Title: Methanococcus maripaludis Chromosome partition protein Smc (smc1) [Q6LXF4]

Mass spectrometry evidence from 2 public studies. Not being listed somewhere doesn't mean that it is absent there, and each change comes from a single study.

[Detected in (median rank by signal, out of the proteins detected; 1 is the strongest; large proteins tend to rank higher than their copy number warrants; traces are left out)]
- cultured cells  #630 of 1200 (2 studies, 470 to 790)

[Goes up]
- syntrophic coculture of Methanococcus maripaludis and Desulfovibrio vulgaris | HR2 coculture sample 300 vs ancestral coculture | 3.3× (n=5)
- syntrophic coculture of Methanococcus maripaludis and Desulfovibrio vulgaris | HR2 coculture sample 1000 vs ancestral coculture | 2.5× (n=5)